# Homo sapiens BPHL (Serine hydrolase BPHL) (entries 1 to 289 of 579)

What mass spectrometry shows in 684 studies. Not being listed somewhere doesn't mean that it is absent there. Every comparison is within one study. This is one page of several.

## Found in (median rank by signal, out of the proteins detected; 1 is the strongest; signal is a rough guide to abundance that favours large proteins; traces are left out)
induced hepatocytes — rank 240 of 5900 (1 study)
kidney tubulointerstitium — rank 370 of 6800 (1 study)
kidney cortex — rank 340 of 4600 (2 studies, 300 to 370)
prostate tumor orthograft (Homo sapiens with Mus musculus) — rank 370 of 3000 (1 study)
Merkel cell carcinoma xenograft tumor (Homo sapiens with Mus musculus) — rank 710 of 11000 (1 study)
cultured adipocytes — rank 560 of 6000 (1 study)
primary hepatocytes — rank 520 of 4900 (3 studies, 460 to 620)
kidney — rank 400 of 2700 (10 studies, middle half 340 to 450)
skin tumor — rank 660 of 6500 (1 study)
hepatocytes — rank 520 of 3500 (7 studies, 280 to 640)
liver — rank 630 of 4700 (21 studies, middle half 480 to 1000)
Hep3B2.1-7 cells — rank 790 of 6600 (1 study)
NCI-H660 cells — rank 980 of 9500 (1 study)
liver spheroids — rank 630 of 3700 (2 studies, 490 to 770)
jejunal enterocytes — rank 850 of 6200 (1 study)
heart left ventricle — rank 910 of 5500 (3 studies, 830 to 1500)
kidney tubules — rank 900 of 5000 (1 study)
hepatocyte spheroids — rank 760 of 3200 (3 studies, 290 to 780)
LNCaP cells — rank 1100 of 6000 (7 studies, 480 to 2600)
neurons — rank 1100 of 5800 (1 study)
iPSC-derived dopaminergic neurons — rank 1400 of 8800 (1 study)
intestinal organoid monolayers (Homo sapiens with microbial community) — rank 1200 of 6300 (1 study)
iPSC-derived neuronal cells — rank 1300 of 7600 (1 study)
PEO1 cells — rank 1200 of 6300 (1 study)
telencephalic organoids — rank 1300 of 5900 (1 study)
double-positive cells — rank 1300 of 5800 (1 study)
Huh7 cells (Homo sapiens with MERS coronavirus) — rank 1400 of 6900 (1 study)
occipital artery — rank 1100 of 4200 (1 study)
CA1 region of hippocampus — rank 1300 of 5300 (1 study)
differentiated neural progenitor cells — rank 1300 of 5900 (1 study)
left atrium — rank 1300 of 5300 (1 study)
hippocampus — rank 1100 of 4200 (3 studies, 1100 to 1800)
jejunal mucosa — rank 1400 of 6400 (1 study)
K029A cells — rank 1500 of 6600 (1 study)
C3A cells — rank 1100 of 3400 (1 study)
OV231 cells — rank 1600 of 7200 (1 study)
tubulointerstitium — rank 680 of 1300 (1 study)
iPSC-derived myoblasts — rank 1500 of 5700 (1 study)
endometrium — rank 1200 of 4000 (1 study)
right atrium — rank 1400 of 5200 (2 studies, 1100 to 1700)
proximal tubular epithelial cells — rank 1600 of 6400 (1 study)
pancreatic duct-like organoids — rank 1400 of 5200 (2 studies, 1100 to 1700)
perirhinal cortex — rank 1400 of 4900 (1 study)
entorhinal cortex — rank 1400 of 4800 (1 study)
metastatic pancreatic ductal adenocarcinoma tumor — rank 1700 of 7000 (1 study)
UPMM2 cells — rank 1100 of 3000 (1 study)
pancreatic neuroendocrine neoplasm — rank 1700 of 7000 (1 study)
cerebral organoids — rank 1600 of 5700 (8 studies, middle half 1400 to 2200)
cancer cell lines — rank 1700 of 6900 (2 studies, 1600 to 1800)
Huh7 cells (Homo sapiens with SARS coronavirus) — rank 1700 of 6500 (1 study)
neural progenitor cells — rank 1800 of 7300 (3 studies, 1700 to 3300)
induced neurons — rank 1700 of 6700 (4 studies, 700 to 2100)
NCI-H2030 cells — rank 1600 of 5600 (2 studies, 1500 to 1600)
left ventricle — rank 1500 of 5000 (5 studies, 980 to 2300)
adipocytes — rank 1300 of 3700 (2 studies)
medulloblastoma — rank 1900 of 7700 (2 studies, 1800 to 2000)
liver metastasis — rank 1800 of 7000 (1 study)
esophagus — rank 1700 of 6000 (1 study)
pancreatic islets — rank 1800 of 6900 (1 study)
colorectal cancer organoids — rank 1700 of 6300 (2 studies, 600 to 2900)
medulloblastoma tumor — rank 2000 of 8300 (1 study)
choroid plexus organoids — rank 1800 of 6300 (1 study)
MEL202 R625G-DEG cells — rank 2000 of 7900 (1 study)
SNU-423 cells — rank 1800 of 6600 (1 study)
synovial membrane — rank 1900 of 7000 (1 study)
brain organoids (Homo sapiens with Oropouche virus) — rank 1600 of 5200 (1 study)
BT40 cells — rank 1600 of 4600 (1 study)
iPSC-derived neural cells — rank 2100 of 8300 (1 study)
LNCaP AI cells — rank 1900 of 6700 (1 study)
exocrine pancreas — rank 1800 of 5800 (2 studies, 1500 to 2000)
midbrain organoids — rank 1800 of 6300 (1 study)
SU-DIPGXIII cells — rank 1200 of 2600 (1 study)
cerebral cortex — rank 1800 of 5500 (4 studies, 1600 to 2300)
right ventricle myocardium — rank 1200 of 2600 (1 study)
iPSC-derived astrocytes (Homo sapiens with JC polyomavirus) — rank 2100 of 7600 (1 study)
iPSC-derived cardiomyocytes — rank 1900 of 6000 (5 studies, 1500 to 3000)
iPSC-derived midbrain dopaminergic neurons — rank 2000 of 6800 (2 studies, 1900 to 2100)
DKFZ-BT40 cells — rank 1800 of 5600 (1 study)
intestinal epithelial cell monolayers — rank 1800 of 5500 (1 study)
iPSC-derived astrocytes — rank 2000 of 6800 (4 studies, 1400 to 3400)
LX-2 cells — rank 2100 of 7300 (2 studies, 1200 to 3100)
BT-474 cells — rank 2000 of 6100 (3 studies, 910 to 3800)
prostate — rank 1700 of 4700 (2 studies)
SK-N-BE(2) cells — rank 2000 of 6600 (2 studies, 1700 to 2300)
tumor — rank 2000 of 6200 (1 study)
MCF7 and T47D cells — rank 2200 of 7400 (1 study)
iPSC-derived macrophages — rank 1800 of 5300 (3 studies, 1500 to 3400)
iPSC-derived cardiac cells — rank 2100 of 6800 (1 study)
temporal artery — rank 1600 of 4200 (1 study)
BE(2)-C cells — rank 2200 of 7400 (1 study)
pancreatic β-like cell spheroids — rank 1200 of 2400 (1 study)
prostate cancer organoids — rank 2200 of 7100 (1 study)
LGG275 astrocytoma cells — rank 1900 of 5300 (1 study)
skin fibroblasts — rank 2000 of 5700 (3 studies, 1300 to 3000)
interventricular septum — rank 1900 of 5400 (1 study)
UPMM3 cells — rank 1500 of 3200 (1 study)
SK-N-BE(2) cells (Homo sapiens with Human alphaherpesvirus 3) — rank 2000 of 5600 (1 study)
SK-N-SH cells (Homo sapiens with Severe acute respiratory syndrome coronavirus 2) — rank 1800 of 4600 (1 study)
kidney organoids — rank 1600 of 3800 (2 studies, 1500 to 1700)
astrocytes (Homo sapiens with Human immunodeficiency virus 1 with Severe acute respiratory syndrome coronavirus 2) — rank 2000 of 5600 (1 study)
2-cell embryo — rank 2100 of 6100 (1 study)
HepaRG cells — rank 1200 of 2200 (3 studies, 910 to 1400)
sperm — rank 1900 of 5000 (5 studies, 1200 to 3100)
EBC-1 cells — rank 2200 of 7100 (1 study)
HFFF2 cells — rank 2200 of 6700 (1 study)
N/TERT-1 keratinocytes — rank 2200 of 6900 (1 study)
adrenal gland — rank 2100 of 6300 (3 studies, 1900 to 2600)
cortical organoids — rank 1900 of 4900 (3 studies, 1200 to 3000)
HPAF-II cells — rank 1200 of 1900 (1 study)
Huh7 cells — rank 2400 of 7500 (8 studies, middle half 2100 to 3100)
mammary epithelial and breast cancer cell lines — rank 1800 of 4300 (1 study)
soleus muscle — rank 1900 of 4700 (2 studies, 1600 to 2200)
Hs 578T cells — rank 2100 of 5600 (2 studies, 2000 to 2200)
neural stem cells — rank 2600 of 8400 (2 studies, 1500 to 3600)
Panc 10.05 cells — rank 2100 of 5500 (1 study)
KM12L4a cells — rank 2100 of 5600 (1 study)
left ventricle myocardium — rank 1500 of 2700 (2 studies, 1200 to 1700)
pheochromocytoma cells — rank 1700 of 3600 (1 study)
HepG2 cells — rank 2300 of 6400 (18 studies, middle half 1900 to 2900)
OV81.2 cells — rank 2400 of 7200 (1 study)
astrocytes — rank 2100 of 5600 (1 study)
iPSC-derived retinal pigment epithelium — rank 2500 of 7600 (1 study)
pancreas — rank 2100 of 5400 (4 studies, 1800 to 2500)
dorsolateral prefrontal cortex — rank 1500 of 2800 (1 study)
heart — rank 1700 of 3500 (4 studies, 710 to 2000)
hESC-derived organoids — rank 2400 of 7200 (1 study)
PeTa cells — rank 1700 of 3700 (1 study)
H441 cells — rank 2500 of 7600 (3 studies, 1200 to 3400)
HMC3 cells — rank 2600 of 8100 (2 studies, 1800 to 3400)
LS180 cells — rank 3000 of 11000 (1 study)
enteroids — rank 2300 of 6300 (1 study)
SW620 cells — rank 2600 of 7900 (1 study)
myocardium — rank 1600 of 2800 (1 study)
visceral adipose tissue — rank 1500 of 2500 (1 study)
lung adenocarcinoma cells — rank 2500 of 7100 (2 studies, 1900 to 3000)
Ewing sarcoma xenograft tumors (Homo sapiens with Mus musculus) — rank 2200 of 5600 (1 study)
ChiPS4 cells — rank 1800 of 3900 (1 study)
mobilized peripheral blood CD34+ cells — rank 2700 of 8300 (1 study)
skeletal muscle — rank 1800 of 3700 (6 studies, 1200 to 3100)
thoracic aorta — rank 2500 of 6800 (1 study)
iPSC-derived neurons — rank 2500 of 6900 (5 studies, 1400 to 4100)
astrocytes (Homo sapiens with Severe acute respiratory syndrome coronavirus 2) — rank 2200 of 5600 (1 study)
MRC-5 cells (Homo sapiens with Simian adenovirus Y25 with Severe acute respiratory syndrome coronavirus 2) — rank 2300 of 5900 (1 study)
RCC4 cells — rank 2400 of 6300 (1 study)
MDA-MB-468 cells — rank 2500 of 6700 (3 studies, 2000 to 3800)
T47D cells — rank 2300 of 5700 (4 studies, 1500 to 2800)
MRC-5 cells — rank 2400 of 5900 (1 study)
HFFF2 cells (Homo sapiens with Human betaherpesvirus 5) — rank 2500 of 6800 (1 study)
DAOY cells — rank 2600 of 7000 (1 study)
prefrontal cortex — rank 2800 of 8500 (1 study)
cancer-associated fibroblasts — rank 2500 of 6700 (2 studies, 2000 to 3100)
granulosa cells — rank 2100 of 4600 (3 studies, 2000 to 2500)
brown adipocytes — rank 1700 of 3100 (1 study)
pluripotent stem cell-derived neurons — rank 2000 of 4100 (1 study)
MKL-1 cells (Homo sapiens with Merkel cell polyomavirus) — rank 2000 of 3900 (1 study)
22Rv1 cells — rank 2300 of 5600 (6 studies, 1800 to 3700)
temporal cortex — rank 2200 of 4800 (2 studies, 2000 to 2300)
limbal epithelial stem cells — rank 2000 of 4100 (1 study)
GSC456 glioblastoma stem cells — rank 2600 of 7000 (1 study)
prostate cancer cells — rank 2900 of 8400 (2 studies, 2800 to 2900)
NCI-H1568 cells — rank 2700 of 7200 (1 study)
SK-MEL-239 cells — rank 2200 of 4700 (1 study)
NB1 cells — rank 2900 of 8300 (2 studies, 2700 to 3100)
craniopharyngioma — rank 1900 of 3600 (1 study)
WaGa cells (Homo sapiens with Merkel cell polyomavirus) — rank 2100 of 4200 (1 study)
MCF-7 cells — rank 2600 of 6700 (16 studies, middle half 1700 to 3100)
stem cell-derived islets — rank 2200 of 4700 (1 study)
right atrial appendage — rank 2000 of 3900 (1 study)
white matter — rank 2700 of 6900 (1 study)
fibroblasts (Homo sapiens with Human betaherpesvirus 5) — rank 2700 of 6900 (1 study)
colon organoids — rank 2800 of 7500 (1 study)
lung — rank 3000 of 8800 (3 studies, 2600 to 3300)
LUHMES cells — rank 2200 of 4700 (2 studies, 1700 to 2700)
organotypic epidermis — rank 2700 of 6700 (1 study)
Huh7 cells (Homo sapiens with Severe acute respiratory syndrome coronavirus 2) — rank 2500 of 5900 (2 studies, 2400 to 2600)
AML cells — rank 2600 of 6300 (2 studies, 1400 to 3800)
SaOS-2 cells — rank 2700 of 7000 (1 study)
subcutaneous adipose tissue — rank 2300 of 4800 (2 studies, 1800 to 2700)
retinal pigment epithelium — rank 2800 of 7100 (1 study)
ileum — rank 2000 of 3500 (1 study)
brain — rank 2400 of 5100 (3 studies, 780 to 2900)
SH-SY5Y cells — rank 2900 of 7500 (12 studies, middle half 2000 to 3300)
nasal epithelium ALI culture — rank 2200 of 4300 (1 study)
H9 embryonic stem cells — rank 2200 of 4600 (1 study)
skin organoid epidermis — rank 2800 of 7100 (1 study)
OMM2.5 cells — rank 1900 of 3400 (1 study)
UPMD2 cells — rank 1900 of 3200 (1 study)
diffuse intrinsic pontine glioma cells — rank 1700 of 2600 (1 study)
A549 cells (Homo sapiens with Influenza B virus) — rank 2500 of 5300 (1 study)
olfactory bulb — rank 1800 of 2700 (1 study)
iPSC-derived endothelial cells — rank 2800 of 6700 (1 study)
mesangial cells — rank 2800 of 6800 (1 study)
MDA-MB-231 cells — rank 2700 of 6200 (9 studies, middle half 2400 to 3100)
mammary xenograft tumor (Homo sapiens with Mus musculus) — rank 3100 of 8100 (1 study)
A-498 cells — rank 2900 of 7400 (1 study)
A549 cells (Homo sapiens with Influenza A virus) — rank 2900 of 7100 (4 studies, 2600 to 3200)
pancreatic tumor — rank 3100 of 8200 (2 studies, 2600 to 3600)
colon — rank 2200 of 4300 (3 studies, 950 to 2900)
leukemic stem/progenitor cells — rank 3000 of 7800 (1 study)
NCI-H1975 cells — rank 3100 of 7900 (1 study)
middle temporal gyrus — rank 2000 of 3200 (1 study)
frontal cortex — rank 2200 of 3900 (4 studies, 1700 to 2800)
ovarian tumor — rank 3000 of 7300 (3 studies, 2900 to 3500)
glioblastoma cells — rank 2900 of 6800 (4 studies, 2400 to 4800)
muscle-tendon tissue — rank 1900 of 3000 (1 study)
OE19 cells — rank 2000 of 3200 (1 study)
stem cell-derived cerebral organoids — rank 2600 of 5600 (1 study)
nasal epithelium ALI culture (Homo sapiens with Severe acute respiratory syndrome coronavirus 2) — rank 2300 of 4300 (1 study)
fibroblasts — rank 2900 of 6800 (3 studies, 960 to 3900)
ovarian clear cell carcinoma cells — rank 2700 of 6100 (1 study)
stem cell-derived cardiomyocyte aggregates — rank 2200 of 4000 (1 study)
MIA PaCa-2 cells — rank 2800 of 6100 (7 studies, 1500 to 4100)
ABC-1 cells — rank 2000 of 3300 (1 study)
induced pluripotent stem cells — rank 3100 of 7700 (15 studies, middle half 2300 to 3900)
exocrine pancreas parenchyma — rank 2700 of 5900 (1 study)
colon goblet cells — rank 2900 of 6800 (1 study)
sensorimotor cortex — rank 2000 of 3200 (1 study)
microglia — rank 3000 of 7200 (1 study)
cardiac organoids — rank 2600 of 5200 (2 studies, 1900 to 3200)
D283 Med cells — rank 3500 of 9600 (1 study)
articular chondrocytes — rank 3000 of 7200 (1 study)
valve interstitial cells — rank 3100 of 7600 (1 study)
TT cells — rank 3200 of 8100 (1 study)
anterior lens capsule — rank 2700 of 5500 (1 study)
premotor cortex — rank 2200 of 3700 (1 study)
pancreatic cancer cells — rank 2800 of 5900 (2 studies, 2600 to 3000)
colorectal adenoma — rank 2900 of 6300 (2 studies, 2700 to 3000)
substantia nigra — rank 2600 of 5000 (2 studies, 1800 to 3300)
bone marrow plasma cells — rank 2800 of 5900 (1 study)
TEX cells — rank 3000 of 6800 (1 study)
breast tumor — rank 2400 of 4400 (4 studies, 600 to 2800)
cerebellum — rank 2200 of 3700 (1 study)
GAMG cells — rank 3100 of 7000 (2 studies, 2900 to 3200)
HEK293T cells — rank 3100 of 7000 (23 studies, middle half 2700 to 3300)
gastric cancer cell lines — rank 3200 of 7500 (1 study)
PC-3 cells — rank 3000 of 6600 (8 studies, middle half 2700 to 3800)
A549-ACE2 cells (Homo sapiens with Severe acute respiratory syndrome coronavirus 2) — rank 2900 of 6000 (2 studies, 2500 to 3200)
teratoma — rank 2200 of 3400 (1 study)
hippocampal graft (Homo sapiens with Mus musculus) — rank 3200 of 7600 (1 study)
frontal lobe — rank 2000 of 3000 (1 study)
Caco-2 cells — rank 2500 of 4500 (5 studies, 650 to 3100)
A549 cells — rank 3100 of 6900 (21 studies, middle half 2800 to 3700)
OKF6/TERT1 cells — rank 2400 of 4100 (1 study)
bronchial epithelial cells (Homo sapiens with Severe acute respiratory syndrome-related coronavirus) — rank 2700 of 5400 (1 study)
HSMM-C3 cells — rank 2400 of 4100 (1 study)
urothelial cells — rank 3200 of 7500 (1 study)
kidney tubular epithelial cells — rank 3600 of 9200 (1 study)
Calu-3 cells (Homo sapiens with Severe acute respiratory syndrome coronavirus 2) — rank 3200 of 7400 (4 studies, 2400 to 4700)
transplanted colon organoids — rank 3100 of 6700 (1 study)
renal proximal tubular epithelial cells (Homo sapiens with BK polyomavirus) — rank 3300 of 7500 (1 study)
CHME3 cells — rank 2300 of 3800 (1 study)
SW48 cells — rank 2200 of 3400 (1 study)
renal proximal tubular epithelial cells — rank 3300 of 7500 (1 study)
MCF10A cells — rank 3100 of 6800 (6 studies, 2000 to 4800)
skin — rank 2600 of 4800 (3 studies, 1800 to 3200)
A549 cells (Homo sapiens with Severe acute respiratory syndrome coronavirus 2) — rank 2900 of 6000 (2 studies, 2900 to 3000)
paraganglioma — rank 2200 of 3500 (1 study)
SK-N-SH cells — rank 2200 of 3300 (1 study)
SK-N-BE(2)-C cells — rank 2600 of 4700 (1 study)
glioma stem cells — rank 3500 of 8500 (2 studies, 3000 to 4100)
iPSC-derived podocytes — rank 2200 of 3400 (1 study)
SUM159PT cells — rank 3100 of 6400 (2 studies, 2400 to 3800)
HepAD38 cells — rank 2600 of 4400 (1 study)
ovarian carcinoma — rank 2600 of 4400 (1 study)
293T cells — rank 3400 of 7600 (1 study)
head and neck squamous cell carcinoma tumor — rank 3700 of 9200 (1 study)
hepatic stellate cells — rank 3100 of 6400 (1 study)
HAP1 cells — rank 3300 of 7100 (8 studies, middle half 3000 to 3600)
A549-ACE2 cells — rank 3000 of 6000 (2 studies, 2400 to 3600)
germinal vesicle oocytes — rank 3000 of 6000 (1 study)
Caco-2 cells (Homo sapiens with Severe acute respiratory syndrome coronavirus 2) — rank 2800 of 5100 (4 studies, 2000 to 3100)
bronchial epithelial cells (Homo sapiens with Severe acute respiratory syndrome coronavirus 2) — rank 2900 of 5400 (1 study)
myotubes — rank 2700 of 4800 (1 study)
A549 cells (Homo sapiens with Simian adenovirus Y25 with Severe acute respiratory syndrome coronavirus 2) — rank 3200 of 6400 (1 study)
HaCaT cells (Homo sapiens with Human alphaherpesvirus 1) — rank 3200 of 6600 (1 study)
bronchial epithelial cells — rank 2900 of 5500 (1 study)
Ewing sarcoma cells — rank 3400 of 7300 (1 study)
HEK293T cells (Homo sapiens with Severe acute respiratory syndrome coronavirus 2) — rank 2900 of 5200 (1 study)
H1299 cells — rank 3400 of 7500 (2 studies, 3400 to 3500)
DKFZ-BT66 cells — rank 3000 of 5700 (1 study)
bile duct — rank 2700 of 4600 (1 study)
COR-L24 cells — rank 3700 of 8500 (1 study)
lung tumor — rank 3200 of 6600 (3 studies, 3100 to 4300)
293T cells (Homo sapiens with Severe acute respiratory syndrome coronavirus 2) — rank 3500 of 7600 (1 study)
cultured cancer cells — rank 3700 of 8300 (1 study)
nasal mucosa — rank 2500 of 4000 (1 study)
urothelial cells (Homo sapiens with BK polyomavirus) — rank 3500 of 7500 (1 study)
MOLT-4 cells — rank 3200 of 6100 (1 study)
HaCaT cells — rank 3300 of 6600 (5 studies, 1200 to 4800)